**Glycine max LOC100797704 Actin [I1KUG6]**

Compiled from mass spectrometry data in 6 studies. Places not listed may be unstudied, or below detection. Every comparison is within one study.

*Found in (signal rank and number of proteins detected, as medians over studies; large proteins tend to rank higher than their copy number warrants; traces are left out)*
- alternative protein food | no. 220 of 4300 (1 study)
- radicle | no. 240 of 3100 (1 study)
- tempeh (microbial community with Glycine max) | no. 160 of 1100 (1 study)
- leaf | no. 370 of 4500 (2 studies, 80 to 660)
- miso (microbial community with Glycine max) | no. 190 of 1200 (1 study)
- seed | no. 370 of 3500 (1 study)
- tofu | no. 240 of 1300 (1 study)